Protein content of human primary lung adenocarcinoma tissue (rows 1–383 of 3449)

Surgically resected primary lung adenocarcinomas, the most common form of non-small cell lung cancer, were analysed. Each tumour extract was mixed with a heavy-isotope-labelled reference made from three lung cancer cell lines, and the unlabelled signal is the tumour's own protein. The tumours were also tested for their ability to grow as grafts in mice.

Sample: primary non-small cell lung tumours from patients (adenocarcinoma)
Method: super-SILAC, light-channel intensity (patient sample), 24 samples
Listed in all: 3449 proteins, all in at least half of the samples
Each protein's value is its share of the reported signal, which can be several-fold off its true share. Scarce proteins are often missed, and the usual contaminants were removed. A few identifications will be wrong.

ACTG1 (Actin, cytoplasmic 2): 2.8%; VIM (Vimentin): 2.7%; HBB (Hemoglobin subunit beta): 2.5%; MYH9 (Myosin-9): 1.9%; FLNA (Filamin-A): 1.9%; H4C1 (Histone H4): 1.9%; ALB (Albumin): 1.9%; A0A087X079: 1.8%; TUBA1B (Tubulin alpha-1B chain): 1.5%; H2AC20/H2AC18 (Histone H2A type 2-C): 1.4%; TUBB (Tubulin beta chain): 1.3%.
ANXA2/ANXA2P2 (Annexin A2): 1.2%; GAPDH (Glyceraldehyde-3-phosphate dehydrogenase): 1.2%; LMNA (Prelamin-A/C): 0.89%; HSP90AB1 (Heat shock protein HSP 90-beta): 0.88%; H2BC14/H2BC15/H2BC9/… (Histone H2B type 1-M): 0.78%; COL6A3 (Collagen alpha-3(VI) chain): 0.76%; PLEC (Plectin): 0.71%; FN1 (Fibronectin): 0.71%; KRT7 (Keratin, type II cytoskeletal 7): 0.7%; ALDOA (Fructose-bisphosphate aldolase A): 0.68%; CLTC (Clathrin heavy chain 1): 0.66%.
HSP90B1 (Endoplasmin): 0.65%; KRT19 (Keratin, type I cytoskeletal 19): 0.65%; HSPA5 (Endoplasmic reticulum chaperone BiP): 0.65%; A0A087WYL9: 0.64%; H1-4 (Histone H1.4): 0.64%; PDIA3 (Protein disulfide-isomerase A3): 0.62%; H3C15 (Histone H3.2): 0.6%; ACTBL2 (Beta-actin-like protein 2): 0.58%; KRT8 (Keratin, type II cytoskeletal 8): 0.56%; LDHA (L-lactate dehydrogenase A chain): 0.55%; HBA1 (Hemoglobin subunit alpha): 0.52%.
P4HB (Protein disulfide-isomerase): 0.52%; EEF1A1/EEF1A1P5 (Elongation factor 1-alpha 1): 0.51%; ACTN4 (Alpha-actinin-4): 0.51%; FBN1 (Fibrillin-1): 0.49%; HSPB1 (Heat shock protein beta-1): 0.49%; HSPA8 (Heat shock cognate 71 kDa protein): 0.49%; IGHA1 (Immunoglobulin heavy constant alpha 1): 0.48%; TLN1 (Talin-1): 0.48%; AHNAK (Neuroblast differentiation-associated protein AHNAK): 0.48%; IGLC3/IGLC2 (Immunoglobulin lambda constant 3): 0.46%; HNRNPA2B1 (Heterogeneous nuclear ribonucleoproteins A2/B1): 0.46%.
POSTN (Periostin): 0.44%; YWHAZ (14-3-3 protein zeta/delta): 0.43%; ATP5F1A (ATP synthase F(1) complex subunit alpha, mitochondrial): 0.42%; TGM2 (Protein-glutamine gamma-glutamyltransferase 2): 0.41%; COL1A2 (Collagen alpha-2(I) chain): 0.38%; PKM (Pyruvate kinase PKM): 0.37%; PDIA6 (Protein disulfide-isomerase A6): 0.33%; ATP5F1B (ATP synthase F(1) complex subunit beta, mitochondrial): 0.32%; DYNC1H1 (Cytoplasmic dynein 1 heavy chain 1): 0.31%; EEF2 (Elongation factor 2): 0.31%; COL6A1 (Collagen alpha-1(VI) chain): 0.31%.
HNRNPU (Heterogeneous nuclear ribonucleoprotein U): 0.31%; KRT18 (Keratin, type I cytoskeletal 18): 0.29%; TAGLN2 (Transgelin-2): 0.29%; CANX (Calnexin): 0.28%; IQGAP1 (Ras GTPase-activating-like protein IQGAP1): 0.27%; ANXA6 (Annexin A6): 0.27%; ANXA1 (Annexin A1): 0.26%; DEFA3/DEFA1 (Neutrophil defensin 3): 0.26%; HSP90AA1 (Heat shock protein HSP 90-alpha): 0.26%; HSPA1A (Heat shock 70 kDa protein 1A/1B): 0.25%; ACTN1 (Alpha-actinin-1): 0.25%.
VCP (Transitional endoplasmic reticulum ATPase): 0.24%; SERPINH1 (Serpin H1): 0.24%; RPN1 (Dolichyl-diphosphooligosaccharide--protein glycosyltransferase subunit 1): 0.24%; MYL6 (Myosin light polypeptide 6): 0.23%; CSE1L (Exportin-2): 0.22%; HNRNPK (Heterogeneous nuclear ribonucleoprotein K): 0.22%; CAP1 (Adenylyl cyclase-associated protein 1): 0.22%; SERPINA1 (Alpha-1-antitrypsin): 0.22%; CFL1 (Cofilin-1): 0.21%; TGFBI (Transforming growth factor-beta-induced protein ig-h3): 0.21%; C3 (Complement C3): 0.21%.
SPTBN1 (Spectrin beta chain, non-erythrocytic 1): 0.21%; SPTAN1 (Spectrin alpha chain, non-erythrocytic 1): 0.2%; FLNB (Filamin-B): 0.2%; TXNDC5 (Thioredoxin domain-containing protein 5): 0.2%; HNRNPA1/HNRNPA1L2 (Heterogeneous nuclear ribonucleoprotein A1): 0.2%; GDI2 (Rab GDP dissociation inhibitor beta): 0.2%; TPM3 (Tropomyosin alpha-3 chain): 0.19%; LCP1 (Plastin-2): 0.19%; PDIA4 (Protein disulfide-isomerase A4): 0.19%; HNRNPA3 (Heterogeneous nuclear ribonucleoprotein A3): 0.19%; PRDX1 (Peroxiredoxin-1): 0.18%.
PFN1 (Profilin-1): 0.18%; HSPD1 (60 kDa heat shock protein, mitochondrial): 0.18%; MSN (Moesin): 0.18%; FGB (Fibrinogen beta chain): 0.18%; HLA-B (HLA class I histocompatibility antigen, B alpha chain): 0.18%; GANAB (Neutral alpha-glucosidase AB): 0.18%; RPN2 (Dolichyl-diphosphooligosaccharide--protein glycosyltransferase subunit 2): 0.17%; SND1 (Staphylococcal nuclease domain-containing protein 1): 0.17%; COPA (Coatomer subunit alpha): 0.17%; IGHG3 (Immunoglobulin heavy constant gamma 3): 0.17%; EPHX1 (Epoxide hydrolase 1): 0.17%.
MYH10 (Myosin-10): 0.17%; PRKDC (DNA-dependent protein kinase catalytic subunit): 0.17%; ACTR3 (Actin-related protein 3): 0.16%; FASN (Fatty acid synthase): 0.16%; XRCC6 (X-ray repair cross-complementing protein 6): 0.16%; ACTC1/ACTA1 (Actin, alpha cardiac muscle 1): 0.16%; GSN (Gelsolin): 0.16%; SLC25A5 (ADP/ATP translocase 2): 0.16%; UBA1 (Ubiquitin-like modifier-activating enzyme 1): 0.16%; PPIB (Peptidyl-prolyl cis-trans isomerase B): 0.16%; COL6A2 (Collagen alpha-2(VI) chain): 0.16%.
H3-3A (Histone H3.3): 0.16%; MVP (Major vault protein): 0.15%; VDAC1 (Non-selective voltage-gated ion channel VDAC1): 0.15%; HSPG2 (Basement membrane-specific heparan sulfate proteoglycan core protein): 0.15%; CALR (Calreticulin): 0.15%; MYOF (Myoferlin): 0.15%; RPSA (Small ribosomal subunit protein uS2): 0.15%; APCS (Serum amyloid P-component): 0.15%; EEF1G (Elongation factor 1-gamma): 0.15%; VCL (Vinculin): 0.14%; LUM (Lumican): 0.14%.
PGK1 (Phosphoglycerate kinase 1): 0.14%; TNC (Tenascin): 0.14%; RACK1 (Small ribosomal subunit protein RACK1): 0.14%; CKAP4 (Cytoskeleton-associated protein 4): 0.14%; APOA1 (Apolipoprotein A-I): 0.13%; HNRNPC (Heterogeneous nuclear ribonucleoproteins C1/C2): 0.13%; RPLP2 (Large ribosomal subunit protein P2): 0.13%; FGG (Fibrinogen gamma chain): 0.13%; HNRNPM (Heterogeneous nuclear ribonucleoprotein M): 0.13%; WARS1 (Tryptophan--tRNA ligase, cytoplasmic): 0.13%; LDHB (L-lactate dehydrogenase B chain): 0.13%.
EIF4A1 (Eukaryotic initiation factor 4A-I): 0.13%; RRBP1 (Ribosome-binding protein 1): 0.13%; MACROH2A1 (Core histone macro-H2A.1): 0.12%; PCBP1 (Poly(rC)-binding protein 1): 0.12%; WDR1 (WD repeat-containing protein 1): 0.12%; RPLP0 (Large ribosomal subunit protein uL10): 0.12%; ANXA5 (Annexin A5): 0.12%; HNRNPD (Heterogeneous nuclear ribonucleoprotein D0): 0.12%; LMNB1 (Lamin-B1): 0.12%; SFPQ (Splicing factor, proline- and glutamine-rich): 0.12%; H3-7 (Histone H3-7): 0.12%.
DHX9 (ATP-dependent RNA helicase A): 0.12%; XRCC5 (X-ray repair cross-complementing protein 5): 0.12%; CCT3 (T-complex protein 1 subunit gamma): 0.11%; HSPA9 (Stress-70 protein, mitochondrial): 0.11%; VDAC2 (Non-selective voltage-gated ion channel VDAC2): 0.11%; HADHA (Trifunctional enzyme subunit alpha, mitochondrial): 0.11%; CLIC1 (Chloride intracellular channel protein 1): 0.11%; HADHB (Trifunctional enzyme subunit beta, mitochondrial): 0.11%; HNRNPL (Heterogeneous nuclear ribonucleoprotein L): 0.11%; IGHG2 (Immunoglobulin heavy constant gamma 2): 0.11%; PHB1 (Prohibitin 1): 0.11%.
ATP1A1 (Sodium/potassium-transporting ATPase subunit alpha-1): 0.11%; EEF1D (Elongation factor 1-delta): 0.11%; LMAN1 (Protein ERGIC-53): 0.11%; RPL4 (Large ribosomal subunit protein uL4): 0.11%; PTBP1 (Polypyrimidine tract-binding protein 1): 0.11%; CLU (Clusterin): 0.11%; YWHAE (14-3-3 protein epsilon): 0.11%; STAT1 (Signal transducer and activator of transcription 1-alpha/beta): 0.11%; GNAI2 (Guanine nucleotide-binding protein G(i) subunit alpha-2): 0.11%; VTN (Vitronectin): 0.11%; RPL7A (Large ribosomal subunit protein eL8): 0.11%.
LRPPRC (Leucine-rich PPR motif-containing protein, mitochondrial): 0.11%; IGHM (Immunoglobulin heavy constant mu): 0.1%; ENO1 (Alpha-enolase): 0.1%; NCL (Nucleolin): 0.1%; TUFM (Elongation factor Tu, mitochondrial): 0.099%; RPS3 (Small ribosomal subunit protein uS3): 0.099%; RAB1A (Ras-related protein Rab-1A): 0.098%; EPRS1 (Bifunctional glutamate/proline--tRNA ligase): 0.098%; CALM2 (Calmodulin): 0.097%; RPL7 (Large ribosomal subunit protein uL30): 0.096%; PARP1 (Poly [ADP-ribose] polymerase 1): 0.096%.
COPB1 (Coatomer subunit beta): 0.096%; RAB14 (Ras-related protein Rab-14): 0.096%; PRDX5 (Peroxiredoxin-5, mitochondrial): 0.095%; LYZ (Lysozyme C): 0.095%; TKT (Transketolase): 0.095%; SQOR (Sulfide:quinone oxidoreductase, mitochondrial): 0.094%; GLUD1/GLUD2 (Glutamate dehydrogenase 1, mitochondrial): 0.094%; COPB2 (Coatomer subunit beta'): 0.094%; RPS8 (Small ribosomal subunit protein eS8): 0.093%; COPG1 (Coatomer subunit gamma-1): 0.092%; RPS27A (Ubiquitin-ribosomal protein eS31 fusion protein): 0.092%.
MATR3 (Matrin-3): 0.092%; H2BC21/H2BC3/H2BC17/… (Histone H2B type 2-E): 0.09%; ILF3 (Interleukin enhancer-binding factor 3): 0.089%; TAGLN (Transgelin): 0.089%; CORO1A (Coronin-1A): 0.088%; A2M (Alpha-2-macroglobulin): 0.088%; RPL6 (Large ribosomal subunit protein eL6): 0.088%; UGGT1 (UDP-glucose:glycoprotein glucosyltransferase 1): 0.087%; PLS3 (Plastin-3): 0.087%; ITGB1 (Integrin beta-1): 0.086%; SYNCRIP (Heterogeneous nuclear ribonucleoprotein Q): 0.086%.
PABPC1 (Polyadenylate-binding protein 1): 0.086%; ACTR2 (Actin-related protein 2): 0.086%; PHB2 (Prohibitin-2): 0.085%; CS (Citrate synthase, mitochondrial): 0.085%; CAPN2 (Calpain-2 catalytic subunit): 0.084%; CCT2 (T-complex protein 1 subunit beta): 0.083%; SRSF3 (Serine/arginine-rich splicing factor 3): 0.083%; FGA (Fibrinogen alpha chain): 0.082%; PPP2R1A (Serine/threonine-protein phosphatase 2A 65 kDa regulatory subunit A alpha isoform): 0.081%; LTA4H (Leukotriene A-4 hydrolase): 0.081%; MDH2 (Malate dehydrogenase, mitochondrial): 0.081%.
HLA-A (HLA class I histocompatibility antigen, A alpha chain): 0.081%; H1-5 (Histone H1.5): 0.08%; TALDO1 (Transaldolase): 0.08%; LRRC59 (Leucine-rich repeat-containing protein 59): 0.08%; TRIM28 (Transcription intermediary factor 1-beta): 0.08%; VARS1 (Valine--tRNA ligase): 0.08%; DCN (Decorin): 0.08%; ATP2A2 (Sarcoplasmic/endoplasmic reticulum calcium ATPase 2): 0.08%; TMEM132A (Transmembrane protein 132A): 0.079%; CAND1 (Cullin-associated NEDD8-dissociated protein 1): 0.079%; GSTP1 (Glutathione S-transferase P): 0.079%.
DDX5 (Probable ATP-dependent RNA helicase DDX5): 0.078%; RNH1 (Ribonuclease inhibitor): 0.076%; EMILIN1 (EMILIN-1): 0.075%; ARPC1B (Actin-related protein 2/3 complex subunit 1B): 0.075%; CYB5R3 (NADH-cytochrome b5 reductase 3): 0.075%; TYMP (Thymidine phosphorylase): 0.075%; NAPSA (Napsin-A): 0.075%; BGN (Biglycan): 0.074%; KPNB1 (Importin subunit beta-1): 0.074%; FTL (Ferritin light chain): 0.073%; ATP5PO (ATP synthase peripheral stalk subunit OSCP, mitochondrial): 0.073%.
SLC25A3 (Solute carrier family 25 member 3): 0.073%; YWHAG (14-3-3 protein gamma): 0.073%; TF (Serotransferrin): 0.073%; GNB2 (Guanine nucleotide-binding protein G(I)/G(S)/G(T) subunit beta-2): 0.073%; RPL5 (Large ribosomal subunit protein uL18): 0.072%; LGALS1 (Galectin-1): 0.072%; C4B (Complement C4-B): 0.071%; HLA-DRA (HLA class II histocompatibility antigen, DR alpha chain): 0.071%; CCT8 (T-complex protein 1 subunit theta): 0.071%; TIMP3 (Metalloproteinase inhibitor 3): 0.07%; ARPC2 (Actin-related protein 2/3 complex subunit 2): 0.07%.
SEPTIN7 (Septin-7): 0.07%; PRDX6 (Peroxiredoxin-6): 0.07%; RPS4X (Small ribosomal subunit protein eS4, X isoform): 0.07%; RPL30 (Large ribosomal subunit protein eL30): 0.069%; SEPTIN2 (Septin-2): 0.068%; YWHAB (14-3-3 protein beta/alpha): 0.068%; TMED10 (Transmembrane emp24 domain-containing protein 10): 0.068%; CTNNA1 (Catenin alpha-1): 0.068%; TUBB4B (Tubulin beta-4B chain): 0.068%; B2M (Beta-2-microglobulin): 0.068%; DPYSL3 (Dihydropyrimidinase-related protein 3): 0.068%.
GPI (Glucose-6-phosphate isomerase): 0.067%; UQCRC1 (Cytochrome b-c1 complex subunit 1, mitochondrial): 0.067%; HNRNPH1 (Heterogeneous nuclear ribonucleoprotein H): 0.067%; TCP1 (T-complex protein 1 subunit alpha): 0.067%; DPYSL2 (Dihydropyrimidinase-related protein 2): 0.066%; CCT6A (T-complex protein 1 subunit zeta): 0.066%; HMGB1/HMGB1P1 (High mobility group protein B1): 0.066%; S100A10 (Protein S100-A10): 0.066%; CAPZB (F-actin-capping protein subunit beta): 0.065%; HSD17B4 (Peroxisomal multifunctional enzyme type 2): 0.065%; HYOU1 (Hypoxia up-regulated protein 1): 0.065%.
DDX39B (Spliceosome RNA helicase DDX39B): 0.065%; UGP2 (UTP--glucose-1-phosphate uridylyltransferase): 0.065%; RPS19 (Small ribosomal subunit protein eS19): 0.064%; PRDX3 (Thioredoxin-dependent peroxide reductase, mitochondrial): 0.064%; LGALS3 (Galectin-3): 0.064%; YWHAQ (14-3-3 protein theta): 0.064%; RPS2 (Small ribosomal subunit protein uS5): 0.064%; CAPZA1 (F-actin-capping protein subunit alpha-1): 0.064%; PPIA (Peptidyl-prolyl cis-trans isomerase A): 0.064%; NPEPPS (Puromycin-sensitive aminopeptidase): 0.064%; AP2B1 (AP-2 complex subunit beta): 0.064%.
HDLBP (Vigilin): 0.063%; CCT5 (T-complex protein 1 subunit epsilon): 0.062%; RPL23A (Large ribosomal subunit protein uL23): 0.062%; HNRNPF (Heterogeneous nuclear ribonucleoprotein F): 0.062%; LMAN2 (Vesicular integral-membrane protein VIP36): 0.062%; DDOST (Dolichyl-diphosphooligosaccharide--protein glycosyltransferase 48 kDa subunit): 0.062%; RTN4 (Reticulon-4): 0.062%; FBLN1 (Fibulin-1): 0.061%; PDCD6IP (Programmed cell death 6-interacting protein): 0.061%; CALD1 (Caldesmon): 0.061%; RPL12 (Large ribosomal subunit protein uL11): 0.061%.
MYH11 (Myosin-11): 0.06%; PGD (6-phosphogluconate dehydrogenase, decarboxylating): 0.06%; CCT4 (T-complex protein 1 subunit delta): 0.06%; SERPINB1 (Leukocyte elastase inhibitor): 0.06%; RPS6 (Small ribosomal subunit protein eS6): 0.06%; SOD2 (Superoxide dismutase [Mn], mitochondrial): 0.06%; MDH1 (Malate dehydrogenase, cytoplasmic): 0.059%; NPM1 (Nucleophosmin): 0.059%; EZR (Ezrin): 0.059%; NAMPT (Nicotinamide phosphoribosyltransferase): 0.059%; STIP1 (Stress-induced-phosphoprotein 1): 0.057%.
MTHFD1 (C-1-tetrahydrofolate synthase, cytoplasmic): 0.057%; ANXA4 (Annexin A4): 0.057%; RPS12 (Small ribosomal subunit protein eS12): 0.056%; RPLP1 (Large ribosomal subunit protein P1): 0.056%; PA2G4 (Proliferation-associated protein 2G4): 0.056%; UQCRC2 (Cytochrome b-c1 complex subunit 2, mitochondrial): 0.056%; COL14A1 (Collagen alpha-1(XIV) chain): 0.056%; ACADVL (Very long-chain specific acyl-CoA dehydrogenase, mitochondrial): 0.056%; RPS3A (Small ribosomal subunit protein eS1): 0.055%; APMAP (Adipocyte plasma membrane-associated protein): 0.055%; CCT7 (T-complex protein 1 subunit eta): 0.055%.
IMMT (MICOS complex subunit MIC60): 0.055%; RPL15 (Large ribosomal subunit protein eL15): 0.055%; RBMX/RBMXL1 (RNA-binding motif protein, X chromosome): 0.054%; S100A9 (Protein S100-A9): 0.054%; ACLY (ATP-citrate synthase): 0.054%; SEC31A (Protein transport protein Sec31A): 0.054%; PSME2 (Proteasome activator complex subunit 2): 0.054%; SEC23A (Protein transport protein Sec23A): 0.054%; PRDX4 (Peroxiredoxin-4): 0.053%; ARCN1 (Coatomer subunit delta): 0.053%; DDX17 (Probable ATP-dependent RNA helicase DDX17): 0.053%.
ACO2 (Aconitate hydratase, mitochondrial): 0.053%; RPL3 (Large ribosomal subunit protein uL3): 0.053%; SSRP1 (FACT complex subunit SSRP1): 0.052%; PRELP (Prolargin): 0.052%; VDAC3 (Non-selective voltage-gated ion channel VDAC3): 0.052%; RAB2A (Ras-related protein Rab-2A): 0.052%; ILF2 (Interleukin enhancer-binding factor 2): 0.052%; RAB7A (Ras-related protein Rab-7a): 0.052%; MYL12A/MYL12B (Myosin regulatory light chain 12A): 0.052%; SEPTIN9 (Septin-9): 0.051%; GPX1 (Glutathione peroxidase 1): 0.051%.
SEC22B (Vesicle-trafficking protein SEC22b): 0.051%; USO1 (General vesicular transport factor p115): 0.051%; MPO (Myeloperoxidase): 0.05%; MGST3 (Glutathione S-transferase 3, mitochondrial): 0.05%; PFKL (ATP-dependent 6-phosphofructokinase, liver type): 0.05%; EIF3B (Eukaryotic translation initiation factor 3 subunit B): 0.049%; SAMHD1 (Deoxynucleoside triphosphate triphosphohydrolase SAMHD1): 0.049%; NONO (Non-POU domain-containing octamer-binding protein): 0.049%; RPS11 (Small ribosomal subunit protein uS17): 0.049%; MYO1C (Unconventional myosin-Ic): 0.049%; H2AC6/H2AC25/H2AC4 (Histone H2A type 1-C): 0.049%.
SNRNP200 (U5 small nuclear ribonucleoprotein 200 kDa helicase): 0.048%; PSMA7 (Proteasome subunit alpha type-7): 0.048%; ATP5PB (ATP synthase peripheral stalk subunit b, mitochondrial): 0.048%; EIF3A (Eukaryotic translation initiation factor 3 subunit A): 0.048%; MYLK (Myosin light chain kinase, smooth muscle): 0.048%; VPS35 (Vacuolar protein sorting-associated protein 35): 0.047%; MYL9 (Myosin regulatory light polypeptide 9): 0.047%; PLIN3 (Perilipin-3): 0.047%; RPL11 (Large ribosomal subunit protein uL5): 0.047%; ALDH18A1 (Delta-1-pyrroline-5-carboxylate synthase): 0.047%; NUMA1 (Nuclear mitotic apparatus protein 1): 0.047%.
RPS7 (Small ribosomal subunit protein eS7): 0.046%; RPS16 (Small ribosomal subunit protein uS9): 0.046%; PCBP2 (Poly(rC)-binding protein 2): 0.046%; PYGB (Glycogen phosphorylase, brain form): 0.046%; G6PD (Glucose-6-phosphate 1-dehydrogenase): 0.046%; CAPG (Macrophage-capping protein): 0.046%; IARS1 (Isoleucine--tRNA ligase, cytoplasmic): 0.046%; RPS18 (Small ribosomal subunit protein uS13): 0.046%; RAC1/RAC3 (Ras-related C3 botulinum toxin substrate 1): 0.045%; RPL23 (Large ribosomal subunit protein uL14): 0.045%; COPE (Coatomer subunit epsilon): 0.045%.
RPL18 (Large ribosomal subunit protein eL18): 0.045%; ANXA11 (Annexin A11): 0.045%; RPS15A (Small ribosomal subunit protein uS8): 0.045%; PRPF8 (Pre-mRNA-processing-splicing factor 8): 0.044%; RPS14 (Small ribosomal subunit protein uS11): 0.044%; EEF1B2 (Elongation factor 1-beta): 0.044%; ATP6V1A (V-type proton ATPase catalytic subunit A): 0.044%; LMNB2 (Lamin-B2): 0.044%; NDUFS1 (NADH-ubiquinone oxidoreductase 75 kDa subunit, mitochondrial): 0.044%; TUBB2B (Tubulin beta-2B chain): 0.044%; PPP1CA (Serine/threonine-protein phosphatase PP1-alpha catalytic subunit): 0.044%.
TPM4 (Tropomyosin alpha-4 chain): 0.044%; S100A8 (Protein S100-A8): 0.044%; HNRNPUL2 (Heterogeneous nuclear ribonucleoprotein U-like protein 2): 0.044%; KTN1 (Kinectin): 0.044%; EIF5A/EIF5AL1/EIF5A2 (Eukaryotic translation initiation factor 5A-1): 0.043%; PON2 (Serum paraoxonase/arylesterase 2): 0.043%; VAT1 (Synaptic vesicle membrane protein VAT-1 homolog): 0.043%; COX4I1 (Cytochrome c oxidase subunit 4 isoform 1, mitochondrial): 0.043%; AK2 (Adenylate kinase 2, mitochondrial): 0.043%.

Besides cytoskeletal and housekeeping proteins, the most abundant entries include haemoglobin, albumin, immunoglobulins and extracellular matrix proteins such as collagens, fibronectin, fibrillin and periostin. These reflect blood and stroma in resected tumour tissue rather than the cancer cells alone.